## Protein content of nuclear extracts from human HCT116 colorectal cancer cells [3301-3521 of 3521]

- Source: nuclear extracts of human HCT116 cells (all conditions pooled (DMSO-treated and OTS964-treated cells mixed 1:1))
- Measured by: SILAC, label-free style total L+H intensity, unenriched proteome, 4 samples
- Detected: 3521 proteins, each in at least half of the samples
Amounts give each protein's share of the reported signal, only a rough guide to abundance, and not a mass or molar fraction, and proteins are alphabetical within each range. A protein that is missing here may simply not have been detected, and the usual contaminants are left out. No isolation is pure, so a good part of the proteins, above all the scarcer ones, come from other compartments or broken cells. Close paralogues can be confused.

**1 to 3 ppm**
- ABCB7: usual location: mitochondrion
- ADD3: usual location: cytoplasm and cytoskeleton
- AGL: usual location: cytoplasm
- AKT1: usual location: cytoplasm and nucleus
- APTX: usual location: nucleus and nucleoplasm
- ARL2: usual location: mitochondrion and cytoplasm
- ARRB2: usual location: cytoplasm and nucleus
- ARVCF: usual location: cell junction and adherens junction
- ATP2B4: usual location: cell membrane and cell projection
- ATP2C1: usual location: Golgi
- BAG5
- BTAF1: usual location: nucleus
- C12orf57: usual location: cytoplasm
- CANT1: usual location: endoplasmic reticulum and Golgi
- CASP7: usual location: cytoplasm and cytosol
- CBLL1: usual location: nucleus and nucleoplasm
- CCDC25: usual location: cell membrane and endomembrane system
- CD109: usual location: cell membrane
- CDKN2AIP: usual location: nucleus and nucleoplasm
- CHMP6: usual location: endomembrane system and endosome membrane
- CKS1B
- COG1: usual location: Golgi
- COMMD3: usual location: cytoplasm and nucleus
- COQ8A: usual location: mitochondrion
- CUL5: usual location: nucleus
- CYBC1: usual location: endoplasmic reticulum
- CZIB
- DCAKD
- DHX29: usual location: cytoplasm
- DHX34
- DNAJC2: usual location: nucleus and cytoplasm
- DPCD
- EHMT1: usual location: nucleus and chromosome
- EIF4E2: usual location: cytoplasm and p-body
- ELP1: usual location: cytoplasm and nucleus
- ELP3: usual location: cytoplasm and nucleus
- ENOSF1: usual location: mitochondrion
- ERAP1: usual location: endoplasmic reticulum
- ESRRA: usual location: nucleus and cytoplasm
- FAF1: usual location: nucleus
- FNTA
- FRAS1: usual location: cell membrane
- FSAF1: usual location: chromosome and nucleus
- GATC: usual location: mitochondrion
- GDAP1: usual location: mitochondrion and cytoplasm
- GEMIN2: usual location: nucleus and gem
- GFM2: usual location: mitochondrion
- GGA1: usual location: Golgi and endosome membrane
- GGCT
- GNAQ: usual location: cell membrane and Golgi
- GPX1: usual location: cytoplasm and mitochondrion
- HEATR6
- HIP1R: usual location: cytoplasm and perinuclear region
- HSF1: usual location: nucleus and cytoplasm
- HTRA2: usual location: mitochondrion and endoplasmic reticulum
- INF2: usual location: cytoplasm and perinuclear region
- INTS12: usual location: nucleus
- ITCH: usual location: cell membrane and cytoplasm
- KCMF1: usual location: cytoplasm and late endosome
- KHDC4: usual location: nucleus and cytoplasm
- KLF16: usual location: nucleus
- MALT1: usual location: cytoplasm and perinuclear region
- MAN1A1: usual location: Golgi
- MAPKBP1: usual location: cytoplasm and nucleus
- MED20: usual location: nucleus
- MED25: usual location: nucleus
- MPZL1: usual location: membrane
- NAF1: usual location: cytoplasm and nucleus
- NCAPG2: usual location: nucleus
- NCDN: usual location: cytoplasm and cytosol
- NEPRO: usual location: nucleus and nucleolus
- NIPSNAP3A: usual location: cytoplasm and cytosol
- NUDT16L1: usual location: nucleus
- PARP12: usual location: nucleus and Golgi
- PARP4: usual location: cytoplasm and nucleus
- PDXDC1
- PHAX: usual location: nucleus and nucleoplasm
- PINX1: usual location: nucleus and nucleolus
- PIR: usual location: nucleus and cytoplasm
- PPIL3
- PPP1R2/PPP1R2B
- PPP2R5E: usual location: cytoplasm
- PRKACB: usual location: cytoplasm and cell membrane
- PTDSS2: usual location: endoplasmic reticulum
- PURA: usual location: nucleus
- RAB3B: usual location: cell membrane and Golgi
- RAB3GAP1: usual location: cytoplasm and endoplasmic reticulum
- RAMAC/RAMACL: usual location: nucleus
- RAP1GDS1: usual location: cytoplasm and cytosol
- RARS2: usual location: mitochondrion
- RBMX2: usual location: nucleus
- RGS10: usual location: cytoplasm and cytosol
- RNASEH2C: usual location: nucleus
- RRM2B: usual location: cytoplasm and nucleus
- RXRB: usual location: nucleus and cytoplasm
- SAMD1: usual location: nucleus and chromosome
- SCAF1: usual location: nucleus
- SCD5: usual location: endoplasmic reticulum
- SCYL2: usual location: cytoplasmic vesicle and clathrin-coated vesicle
- SDE2: usual location: nucleus and cytoplasm
- SDSL
- SH3BP1/BARGIN: usual location: cell projection and cell junction
- SLC1A3: usual location: cell membrane
- SLC39A11: usual location: cell membrane and nucleus
- SLC7A11: usual location: cell membrane and cell projection
- SLFN5
- SMAD3: usual location: cytoplasm and nucleus
- SMARCA1: usual location: nucleus and chromosome
- SNX5: usual location: endosome and early endosome
- SPEN: usual location: nucleus
- SPRYD4
- SRA1: usual location: nucleus and cytoplasm
- STAT3: usual location: cytoplasm and nucleus
- STING1: usual location: endoplasmic reticulum and cytoplasm
- STX8: usual location: membrane
- STXBP1: usual location: cytoplasm and cytosol
- TAF9: usual location: nucleus
- TEFM: usual location: mitochondrion
- TENT4B: usual location: nucleus and nucleolus
- THAP12
- TIGAR: usual location: cytoplasm and nucleus
- TMEM263: usual location: membrane
- TMUB1: usual location: membrane and postsynaptic cell membrane
- TTC9C
- TXNDC15: usual location: cell projection and cilium membrane
- UBQLN2: usual location: cytoplasm and nucleus
- USP8: usual location: cytoplasm and nucleus
- VAMP7: usual location: cytoplasmic vesicle and secretory vesicle membrane
- WASL: usual location: cytoplasm and cytoskeleton
- WDR47: usual location: cytoplasm and cytoskeleton
- ZBTB20: usual location: nucleus
- ZCRB1: usual location: nucleus and nucleoplasm
- ZKSCAN1: usual location: nucleus
- ZNF574: usual location: nucleus
- ZNF687: usual location: cytoplasm and nucleus

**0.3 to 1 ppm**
- AARS2: usual location: mitochondrion
- ABCB8: usual location: mitochondrion
- AKAP1: usual location: mitochondrion
- AKT1S1: usual location: cytoplasm and cytosol
- ALDH16A1
- ANKRD17: usual location: cytoplasm and nucleus
- ARHGAP12
- ARHGEF16: usual location: cytoplasm
- ARMCX3: usual location: mitochondrion and cytoplasm
- ASPSCR1: usual location: endomembrane system and endoplasmic reticulum
- BEND3: usual location: nucleus and nucleolus
- BRAT1: usual location: nucleus and cytoplasm
- C2CD2: usual location: membrane
- CCNB1: usual location: cytoplasm and nucleus
- CCNC: usual location: nucleus
- CCNH: usual location: nucleus
- CCNL2: usual location: nucleus and nucleoplasm
- COMTD1: usual location: membrane
- CTNNAL1: usual location: cytoplasm and cytoskeleton
- CWC25: usual location: nucleus
- CYFIP2: usual location: cytoplasm and nucleus
- DHPS
- DNTTIP1: usual location: nucleus
- DOCK5: usual location: cytoplasm and cell membrane
- DOCK7: usual location: cell projection and axon
- DOLPP1: usual location: endoplasmic reticulum
- DRG2: usual location: nucleus and cytoplasm
- DYNC1LI2: usual location: cytoplasm and cytoskeleton
- EIF2B1: usual location: cytoplasm and cytosol
- ELOA: usual location: nucleus
- EPHB4/EPHB3: usual location: cell membrane
- FAM136A
- FKBP9: usual location: endoplasmic reticulum
- FYTTD1: usual location: nucleus and nucleoplasm
- GAK: usual location: cytoplasm and perinuclear region
- GALNT6: usual location: Golgi
- GEMIN7: usual location: nucleus and nucleoplasm
- GLRX: usual location: cytoplasm
- IGF2R: usual location: Golgi and endosome membrane
- KIF1C: usual location: cytoplasm and cytoskeleton
- LARP1B
- MAFG: usual location: nucleus
- MAPK14: usual location: cytoplasm and nucleus
- MBD1: usual location: nucleus and chromosome
- MEAF6: usual location: nucleus and nucleolus
- MECP2: usual location: nucleus
- MED7: usual location: nucleus
- MEN1: usual location: nucleus
- METTL13: usual location: cytoplasm and nucleus
- MINPP1: usual location: endoplasmic reticulum and secreted
- NIT1: usual location: mitochondrion and cytoplasm
- NOL3: usual location: nucleus and nucleolus
- NSL1: usual location: nucleus and chromosome
- NSRP1: usual location: nucleus
- PDCD2L
- PIK3R4: usual location: late endosome and cytoplasmic vesicle
- PKP4: usual location: cell junction and desmosome
- POLR3E: usual location: nucleus
- PPP2R5C: usual location: nucleus and chromosome
- PPP4R1
- PRIM2
- PTPN6: usual location: cytoplasm and nucleus
- RDH14
- RIN1: usual location: cytoplasm and membrane
- SELENOT: usual location: endoplasmic reticulum
- SETX: usual location: nucleus and nucleoplasm
- SLC27A2: usual location: endoplasmic reticulum and peroxisome
- TAF6L: usual location: nucleus
- TJP3: usual location: cell membrane and cell junction
- TNFRSF10A: usual location: cell membrane and membrane raft
- TTI1: usual location: cytoplasm
- UACA: usual location: nucleus and cytoplasm
- UBE3C
- USP15: usual location: cytoplasm and nucleus
- USP19: usual location: endoplasmic reticulum
- VAC14: usual location: endosome membrane and microsome membrane
- VPS33A: usual location: cytoplasmic vesicle and late endosome membrane
- WDR44: usual location: cytoplasm and cytosol
- WFS1: usual location: endoplasmic reticulum and cytoplasmic vesicle
- WRN: usual location: nucleus and nucleolus

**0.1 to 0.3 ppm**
- ATG9A: usual location: preautophagosomal structure membrane and cytoplasmic vesicle
- ERICH1
- LRSAM1: usual location: cytoplasm
- NR2C2: usual location: nucleus
- PDLIM2: usual location: cytoplasm and nucleus
- TTYH3: usual location: cell membrane